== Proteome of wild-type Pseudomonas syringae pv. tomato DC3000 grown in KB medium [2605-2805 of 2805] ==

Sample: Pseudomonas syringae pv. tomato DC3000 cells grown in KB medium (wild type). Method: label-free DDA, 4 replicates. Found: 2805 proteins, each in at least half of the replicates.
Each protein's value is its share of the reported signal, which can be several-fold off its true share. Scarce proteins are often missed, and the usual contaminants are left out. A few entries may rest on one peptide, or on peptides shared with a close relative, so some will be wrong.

algF (Alginate biosynthesis protein AlgF): 6.9 ppm; PSPTO_0121 (Membrane protein, putative): 6.8 ppm; PSPTO_4288 (TPM domain-containing protein): 6.8 ppm; PSPTO_1702 (Permease, putative): 6.8 ppm; PSPTO_1043 (RNA polymerase sigma factor sigW, putative): 6.7 ppm; PSPTO_3063 (Dihydrodipicolinate synthase, putative): 6.7 ppm; PSPTO_2449: 6.7 ppm; PSPTO_0751 (Conserved domain protein): 6.6 ppm; PSPTO_5109 (2,3-dihydroxy-2,3-dihydro-p-cumate dehydrogenase): 6.6 ppm; folD2 (Bifunctional protein FolD 2): 6.5 ppm; PSPTO_0562: 6.5 ppm.
PSPTO_3029 (Peptide ABC transporter, periplasmic peptide-binding protein): 6.5 ppm; PSPTO_2646 (Transcriptional regulator, TetR family): 6.5 ppm; PSPTO_1907: 6.5 ppm; PSPTO_1411 (Uncharacterized protein): 6.4 ppm; PSPTO_0114 (cyclic-guanylate-specific phosphodiesterase): 6.4 ppm; PSPTO_2778 (Amino acid ABC transporter, ATP-binding protein): 6.4 ppm; PSPTO_2261 (Racemase, putative): 6.3 ppm; PSPTO_1621 (Serine/threonine protein kinase): 6.3 ppm; PSPTO_0108 (Probable membrane transporter protein): 6.3 ppm; PSPTO_3280: 6.3 ppm; PSPTO_3525 (CheA signal transduction histidine kinase): 6.3 ppm.
PSPTO_1758 (Transcriptional regulator, TetR family): 6.3 ppm; PSPTO_5504 (Transcriptional regulator, GntR family): 6.3 ppm; PSPTO_5106 (Lipoprotein, putative): 6.3 ppm; PSPTO_5344 (Site-specific recombinase, phage integrase family): 6.2 ppm; PSPTO_5303: 6.2 ppm; PSPTO_4373: 6.2 ppm; PSPTO_3763 (TPR domain protein): 6.2 ppm; PSPTO_3665 (5-hydroxyisourate hydrolase): 6.2 ppm; PSPTO_4791 (Glycine zipper family protein): 6.2 ppm; PSPTO_1964 (Response regulator): 6 ppm; PSPTO_3617 (Transcriptional regulator, MarR family): 6 ppm.
PSPTO_1618 (Transcriptional regulator, LysR family): 6 ppm; PSPTO_2594: 5.9 ppm; PSPTO_4775 (Transcriptional regulator, GntR family/aminotransferase, class I): 5.9 ppm; PSPTO_4660: 5.8 ppm; PSPTO_1257 (Amino acid ABC transporter, permease protein): 5.8 ppm; PSPTO_1679 (Transcriptional regulatory protein PhoP, putative): 5.8 ppm; PSPTO_2445 (Ribosomal protein S3AE): 5.8 ppm; PSPTO_5377 (Membrane protein, putative): 5.8 ppm; PSPTO_5169 (Lipoprotein, putative): 5.8 ppm; PSPTO_B0024 (Resolvase, putative): 5.7 ppm; PSPTO_3017 (Transcriptional regulator, LacI family): 5.7 ppm.
PSPTO_4913 (N-acylglucosamine 2-epimerase): 5.7 ppm; PSPTO_0496: 5.7 ppm; algI (Probable alginate O-acetylase AlgI): 5.6 ppm; dcd (dCTP deaminase): 5.6 ppm; PSPTO_2773 (Hemerythrin-like domain-containing protein): 5.6 ppm; PSPTO_1179 (HopJ1 protein): 5.5 ppm; PSPTO_5111 (Transcriptional regulator, LysR family): 5.5 ppm; PSPTO_3021 (Transcriptional regulator, LysR family): 5.5 ppm; PSPTO_5034: 5.4 ppm; PSPTO_4302 (Transcriptional regulator, TetR family): 5.4 ppm; PSPTO_4260: 5.3 ppm.
PSPTO_1863 (Hydrolase, alpha/beta fold family): 5.3 ppm; PSPTO_1091 (Uncharacterized protein): 5.3 ppm; PSPTO_2025 (DUF2897 family protein): 5.3 ppm; murB (UDP-N-acetylenolpyruvoylglucosamine reductase): 5.2 ppm; PSPTO_4778 (Endoribonuclease L-PSP family protein): 5.2 ppm; PSPTO_3618 (Membrane protein, putative): 5.2 ppm; PSPTO_3584 (histidine kinase): 5.2 ppm; PSPTO_4685: 5.2 ppm; PSPTO_4624 (Methyl-accepting chemotaxis protein): 5.1 ppm; PSPTO_5541: 5.1 ppm; PSPTO_3424 (Uncharacterized protein): 5.1 ppm.
PSPTO_4229 (HDOD domain-containing protein): 5 ppm; PSPTO_1353 (Oxalurate catabolism protein HpxZ): 5 ppm; PSPTO_3182 (Transcriptional regulator, LysR family): 5 ppm; algL (Alginate lyase): 5 ppm; PSPTO_3903 (DUF748 domain-containing protein): 4.9 ppm; PSPTO_2659 (NAD(P)H-flavin oxidoreductase): 4.9 ppm; PSPTO_3814: 4.9 ppm; PSPTO_2943: 4.9 ppm; azoR1 (FMN-dependent NADH:quinone oxidoreductase 1): 4.9 ppm; PSPTO_1143 (Abasic site processing protein): 4.9 ppm; PSPTO_2533 (Acetyltransferase, GNAT family): 4.9 ppm.
PSPTO_3599 (Conserved domain protein): 4.8 ppm; PSPTO_3026 (DNA-binding protein): 4.8 ppm; PSPTO_0936 (Trehalose phosphatase): 4.7 ppm; PSPTO_1718 (Transporter, putative): 4.6 ppm; PSPTO_3590 (HAD-superfamily hydrolase): 4.6 ppm; PSPTO_1539: 4.6 ppm; PSPTO_1987 (CheW domain protein): 4.6 ppm; PSPTO_0657 (Uncharacterized protein): 4.5 ppm; PSPTO_3387 (DUF1778 domain-containing protein): 4.5 ppm; PSPTO_2987 (Leucine-binding protein domain-containing protein): 4.4 ppm; PSPTO_1487 (YaeQ family protein): 4.4 ppm.
PSPTO_1151 (Transcriptional regulator, LuxR family): 4.4 ppm; PSPTO_4230 (histidine kinase): 4.3 ppm; PSPTO_2690 (Lipoprotein, putative): 4.3 ppm; PSPTO_0681 (Permease, putative): 4.3 ppm; PSPTO_2442 (CheW domain protein): 4.3 ppm; PSPTO_3573 (Acetyltransferase, GNAT family): 4.2 ppm; PSPTO_1100 (Site-specific recombinase, phage integrase family): 4.1 ppm; PSPTO_3355 (Cold shock-like protein CspD): 4.1 ppm; PSPTO_0816 (Type IV pilus biogenesis protein): 4.1 ppm; PSPTO_0298 (Resolvase, putative): 4 ppm; PSPTO_0023 (PIN domain-containing protein): 3.9 ppm.
PSPTO_5641 (Uncharacterized protein): 3.9 ppm; PSPTO_1489 (Xenobiotic reductase, putative): 3.8 ppm; PSPTO_5524 (NADH:ubiquinone oxidoreductase): 3.8 ppm; PSPTO_4089 (Hydrolase, alpha/beta fold family): 3.8 ppm; PSPTO_1657 (Uncharacterized protein): 3.8 ppm; PSPTO_4520 (Methyltransferase domain protein): 3.8 ppm; PSPTO_4234 (Membrane protein TctA, putative): 3.7 ppm; PSPTO_5062 (3-oxo-tetronate 4-phosphate decarboxylase): 3.7 ppm; PSPTO_5635 (Uncharacterized protein): 3.7 ppm; PSPTO_1040 (Sensory box protein): 3.6 ppm; PSPTO_1989 (DUF2802 domain-containing protein): 3.6 ppm.
PSPTO_1776 (Extradiol ring-cleavage dioxygenase class III enzyme subunit B domain-containing protein): 3.6 ppm; PSPTO_2598: 3.6 ppm; PSPTO_4857 (DUF3613 domain-containing protein): 3.6 ppm; PSPTO_4401 (DUF721 domain-containing protein): 3.5 ppm; PSPTO_1857 (Transcriptional regulator, AraC family): 3.5 ppm; PSPTO_B0023 (Uncharacterized protein): 3.4 ppm; PSPTO_4900 (Phosphate starvation-inducible protein PsiF): 3.4 ppm; nuoA (NADH-quinone oxidoreductase subunit A): 3.4 ppm; PSPTO_1792 (Rhodanese-like domain protein): 3.4 ppm; PSPTO_4454: 3.3 ppm; cysA (Sulfate/thiosulfate import ATP-binding protein CysA): 3.3 ppm.
PSPTO_2451: 3.3 ppm; PSPTO_5108 (3-hydroxylacyl-ACP dehydratase): 3.3 ppm; PSPTO_5276 (Proline-specific permease proY): 3.3 ppm; PSPTO_4518 (Non-ribosomal peptide synthetase, initiating component): 3.1 ppm; PSPTO_3765: 3.1 ppm; PSPTO_4240 (ABC transporter, ATP-binding protein): 3.1 ppm; PSPTO_1159 (Bmp family protein): 3.1 ppm; PSPTO_3556: 3.1 ppm; PSPTO_5625 (Binary cytotoxin component, putative): 3.1 ppm; PSPTO_5534 (Protein HflC): 3 ppm; PSPTO_1380: 3 ppm.
PSPTO_0437: 2.9 ppm; PSPTO_5485 (Phosphate transport system permease protein PstA): 2.8 ppm; PSPTO_0120 (Membrane protein, putative): 2.8 ppm; PSPTO_4526 (6-aminohexanoate-cyclic-dimer hydrolase, putative): 2.8 ppm; PSPTO_0501: 2.8 ppm; PSPTO_B0045 (Transcriptional regulator, PbsX family): 2.6 ppm; PSPTO_2189 (OmpA family protein): 2.5 ppm; PSPTO_1787 (Transcriptional regulator, LysR family): 2.5 ppm; PSPTO_4766 (Uncharacterized protein): 2.4 ppm; PSPTO_3680 (Methyl-accepting chemotaxis protein): 2.4 ppm; PSPTO_2583 (Glutamine amidotransferase, class-II protein): 2.4 ppm.
PSPTO_2916 (Oxidoreductase, short chain dehydrogenase/reductase family): 2.3 ppm; PSPTO_1319 (Uncharacterized protein): 2.3 ppm; PSPTO_0717 (DNA-binding protein): 2.2 ppm; PSPTO_2767 (Lipopolysaccharide core biosynthesis domain protein): 2.2 ppm; PSPTO_5529 (DUF3617 domain-containing protein): 2.1 ppm; PSPTO_1703 (DnaA family protein): 2.1 ppm; alg44 (Alginate biosynthesis protein Alg44): 2.1 ppm; flgH (Flagellar L-ring protein): 2.1 ppm; PSPTO_1564 (Lipoprotein NlpD, putative): 2.1 ppm; kup (Probable potassium transport system protein Kup): 2 ppm; PSPTO_3499 (IolE protein): 2 ppm.
PSPTO_1888 (Membrane protein, putative): 2 ppm; PSPTO_3664 (Transcriptional regulator, GntR family): 1.9 ppm; PSPTO_0836 (Conserved domain protein): 1.9 ppm; PSPTO_4925 (Uncharacterized protein): 1.9 ppm; hopAB2 (Effector protein HopAB2): 1.9 ppm; PSPTO_5359 (Amino acid ABC transporter, permease protein): 1.8 ppm; PSPTO_1384: 1.8 ppm; PSPTO_3173 (Uncharacterized protein): 1.8 ppm; PSPTO_3682 (Saccharopine dehydrogenase NADP binding domain-containing protein): 1.8 ppm; recF (DNA replication and repair protein RecF): 1.8 ppm; PSPTO_4047 (Uncharacterized protein): 1.8 ppm.
PSPTO_3626 (Lipoprotein, putative): 1.8 ppm; PSPTO_3778 (BNR/Asp-box repeat protein): 1.7 ppm; PSPTO_5239 (glutathione-specific gamma-glutamylcyclotransferase): 1.6 ppm; cyaY (Iron-sulfur cluster assembly protein CyaY): 1.6 ppm; PSPTO_0118 (Na/Pi cotransporter family protein): 1.6 ppm; PSPTO_B0046 (NusG-like N-terminal domain-containing protein): 1.6 ppm; PSPTO_1455 (DUF2726 domain-containing protein): 1.6 ppm; PSPTO_4817 (HopAJ2 protein): 1.5 ppm; PSPTO_2403 (ATP:glycerol 3-phosphotransferase): 1.4 ppm; PSPTO_0763: 1.4 ppm; PSPTO_0980 (DUF4124 domain-containing protein): 1.4 ppm.
PSPTO_5488 (Major facilitator family transporter): 1.4 ppm; PSPTO_0350 (Putative aliphatic sulfonates-binding protein): 1.4 ppm; PSPTO_3200 (Amidohydrolase-related domain-containing protein): 1.4 ppm; PSPTO_0381 (DUF1090 domain-containing protein): 1.3 ppm; speD (S-adenosylmethionine decarboxylase proenzyme): 1.3 ppm; PSPTO_1722 (Uncharacterized protein): 1.3 ppm; PSPTO_1963 (STAS domain protein): 1.2 ppm; PSPTO_2627 (Amino acid ABC transporter, periplasmic amino acid-binding protein): 1.1 ppm; PSPTO_3340 (DsrH family protein): 1.1 ppm; PSPTO_2104 (Major facilitator family transporter): 1.1 ppm; PSPTO_3143 (Nicotinamide-nucleotide adenylyltransferase, putative): 1 ppm.
PSPTO_0269 (Biopolymer transport protein ExbD, putative): 0.95 ppm; PSPTO_1996 (Copper-translocating P-type ATPase): 0.92 ppm; PSPTO_4156 (Sodium-type flagellar protein MotY, putative): 0.92 ppm; PSPTO_4647: 0.89 ppm; PSPTO_3343 (Glutathione S-transferase domain protein): 0.87 ppm; PSPTO_5231 (Oxidoreductase, zinc-binding protein): 0.87 ppm; PSPTO_2820 (N-acetyltransferase domain-containing protein): 0.7 ppm; PSPTO_3758 (Amidohydrolase-related domain-containing protein): 0.62 ppm; PSPTO_0702 (DUF1016 domain-containing protein): 0.6 ppm; PSPTO_0859 (Conjugative transfer ATPase): 0.59 ppm; PSPTO_1483 (Response regulator/EAL domain protein): 0.57 ppm.
PSPTO_0773 (Transcriptional regulator, LysR family): 0.55 ppm; PSPTO_5038 (Putative pre-16S rRNA nuclease): 0.42 ppm; PSPTO_4061 (Transcriptional regulator, LysR family): 0.19 ppm.